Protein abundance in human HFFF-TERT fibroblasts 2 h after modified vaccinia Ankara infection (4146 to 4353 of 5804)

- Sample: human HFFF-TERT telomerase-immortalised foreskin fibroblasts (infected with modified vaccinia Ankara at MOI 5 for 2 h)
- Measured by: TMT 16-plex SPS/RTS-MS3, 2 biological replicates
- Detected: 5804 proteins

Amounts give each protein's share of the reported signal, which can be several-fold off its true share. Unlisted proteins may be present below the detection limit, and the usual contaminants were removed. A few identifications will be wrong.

4146. HPS5: 30 ppm
4147. PHKB: 30 ppm
4148. TTC5: 30 ppm
4149. TBC1D8: 30 ppm
4150. BOP1: 30 ppm
4151. GALNT6: 30 ppm
4152. RPP38: 30 ppm
4153. TRUB1: 30 ppm
4154. MRM3: 30 ppm, detected in 1 of 2
4155. MAN1A1: 30 ppm
4156. DPY30: 30 ppm
4157. MARCKSL1: 30 ppm
4158. BCL10: 30 ppm
4159. HLA-C: 30 ppm
4160. FCGRT: 30 ppm
4161. CWC27: 30 ppm
4162. GSTT1: 30 ppm
4163. SAP130: 30 ppm
4164. LPGAT1: 30 ppm
4165. MAP2K4: 30 ppm
4166. NAV1: 30 ppm
4167. TRIM44: 30 ppm
4168. FCHSD1: 30 ppm
4169. LIG4: 30 ppm
4170. JUND: 30 ppm
4171. TIMM8A: 30 ppm
4172. SGPP1: 30 ppm
4173. UTP3: 30 ppm
4174. AKR1C3: 30 ppm
4175. IL6ST: 30 ppm
4176. WDR35: 30 ppm
4177. STAG1: 30 ppm
4178. SLC2A1: 30 ppm
4179. CDKN2C: 30 ppm
4180. PAFAH1B2: 30 ppm
4181. SENP3: 30 ppm
4182. REL: 30 ppm
4183. TOMM20: 30 ppm
4184. EARS2: 29 ppm
4185. KIAA1143: 29 ppm
4186. ARMC8: 29 ppm
4187. CCNB1: 29 ppm
4188. SNX33: 29 ppm
4189. PLEKHF2: 29 ppm
4190. ENY2: 29 ppm
4191. MIB1: 29 ppm
4192. PHF3: 29 ppm
4193. VPS52: 29 ppm
4194. RIT1: 29 ppm
4195. RPS29: 29 ppm
4196. AFG1L: 29 ppm
4197. NAA16: 29 ppm
4198. WRN: 29 ppm
4199. TRMT1: 29 ppm
4200. CAMK1: 29 ppm
4201. NDUFS7: 29 ppm
4202. CSNK1G1: 29 ppm
4203. FNTB: 29 ppm
4204. GPR180: 29 ppm
4205. SSR3: 29 ppm
4206. CPXM2: 29 ppm
4207. PARP16: 29 ppm
4208. TBC1D9: 29 ppm
4209. ISOC2: 29 ppm
4210. CPNE2: 29 ppm
4211. EXOSC1: 29 ppm
4212. COPZ2: 29 ppm
4213. IFT81: 29 ppm
4214. ARID2: 29 ppm
4215. TMEM97: 29 ppm
4216. PHF14: 29 ppm
4217. TMEM11: 29 ppm
4218. CENPE: 29 ppm
4219. PHLDA3: 29 ppm
4220. KCTD9: 29 ppm
4221. NCAPH2: 29 ppm
4222. HAUS3: 29 ppm
4223. CAMKK2: 29 ppm
4224. SPECC1: 29 ppm
4225. RIPK2: 29 ppm
4226. PTPN2: 29 ppm
4227. RIOX2: 29 ppm
4228. HAUS1: 29 ppm
4229. LCMT1: 29 ppm
4230. FADD: 29 ppm
4231. AP4E1: 29 ppm
4232. ABCC4: 29 ppm
4233. SPG21: 29 ppm
4234. GUSB: 29 ppm
4235. ATP5MJ: 29 ppm
4236. PTS: 29 ppm
4237. PMS1: 29 ppm
4238. ATP5F1D: 28 ppm
4239. NSUN5: 28 ppm
4240. ATXN3: 28 ppm
4241. PWP2: 28 ppm
4242. AAGAB: 28 ppm
4243. CCDC51: 28 ppm
4244. BCAT2: 28 ppm
4245. DCTN5: 28 ppm
4246. ABCB10: 28 ppm
4247. RPA2: 28 ppm
4248. ACOX3: 28 ppm
4249. CHAF1A: 28 ppm
4250. RNF31: 28 ppm
4251. RBCK1: 28 ppm
4252. FCF1: 28 ppm
4253. CALCOCO1: 28 ppm
4254. POLE3: 28 ppm
4255. UBE2G1: 28 ppm
4256. OPG119 from Vaccinia virus: 28 ppm
4257. MVA006L from Vaccinia virus: 28 ppm
4258. ATM: 28 ppm
4259. CHAF1B: 28 ppm
4260. RBM12B: 28 ppm
4261. MGME1: 28 ppm
4262. IMPACT: 28 ppm
4263. ABI1: 28 ppm
4264. SLC27A4: 28 ppm
4265. CWC15: 28 ppm, detected in 1 of 2
4266. RALGPS2: 28 ppm
4267. MAP3K7: 28 ppm
4268. CENPH: 28 ppm
4269. FRMD6: 28 ppm, detected in 1 of 2
4270. OS9: 28 ppm
4271. MCM3AP: 28 ppm
4272. SIPA1: 28 ppm
4273. NGDN: 28 ppm
4274. BRMS1L: 28 ppm
4275. WNT5B: 28 ppm
4276. ELOVL1: 28 ppm
4277. MBD3: 28 ppm
4278. TDP1: 28 ppm
4279. MRPS16: 28 ppm
4280. TAOK2: 28 ppm
4281. CNOT2: 28 ppm
4282. RABGAP1L: 28 ppm
4283. PRIM2: 28 ppm
4284. GLMN: 28 ppm
4285. ENPP1: 28 ppm
4286. LIMD1: 28 ppm
4287. SMN1: 28 ppm
4288. HEATR5A: 28 ppm
4289. MCEE: 27 ppm
4290. RABL6: 27 ppm
4291. YJU2: 27 ppm
4292. TOX4: 27 ppm
4293. RAB3IL1: 27 ppm
4294. DCN: 27 ppm
4295. MEMO1: 27 ppm
4296. DCAF13: 27 ppm
4297. GTPBP6: 27 ppm
4298. AASS: 27 ppm
4299. PPFIBP2: 27 ppm
4300. THADA: 27 ppm
4301. SMAD2: 27 ppm
4302. PFDN4: 27 ppm
4303. ABCB7: 27 ppm
4304. SCLY: 27 ppm
4305. SIL1: 27 ppm
4306. ASB6: 27 ppm
4307. CCDC92: 27 ppm
4308. RBM45: 27 ppm
4309. POLR1B: 27 ppm
4310. BID: 27 ppm
4311. STK17B: 27 ppm
4312. EMC8: 27 ppm
4313. MVA058 from Vaccinia virus: 27 ppm
4314. NEGR1: 27 ppm
4315. SSH3: 27 ppm
4316. MAP4K4: 27 ppm
4317. NEK1: 27 ppm
4318. ATG4A: 27 ppm
4319. BRD2: 27 ppm
4320. UBIAD1: 27 ppm
4321. TRMT11: 27 ppm
4322. BCL2L13: 27 ppm
4323. OPHN1: 27 ppm
4324. SASS6: 27 ppm, detected in 1 of 2
4325. HIKESHI: 27 ppm
4326. TNFRSF1A: 27 ppm
4327. ARSK: 27 ppm
4328. AVL9: 27 ppm
4329. EXD2: 27 ppm
4330. STBD1: 27 ppm
4331. BCKDHA: 27 ppm
4332. PPP6R1: 27 ppm
4333. GXYLT1: 27 ppm
4334. PPP4C: 27 ppm
4335. LUC7L2: 27 ppm
4336. WDR55: 27 ppm
4337. TRADD: 27 ppm
4338. BCAR3: 27 ppm
4339. DUS3L: 27 ppm
4340. VPS25: 27 ppm
4341. MAGED1: 27 ppm
4342. HDAC6: 27 ppm
4343. NUDT15: 27 ppm
4344. RNF25: 27 ppm
4345. TCF25: 27 ppm
4346. FRMD4A: 26 ppm
4347. TCEAL4: 26 ppm
4348. SMAD3: 26 ppm
4349. CDC42EP4: 26 ppm
4350. COA7: 26 ppm
4351. RBSN: 26 ppm
4352. LARP1B: 26 ppm
4353. NAPRT: 26 ppm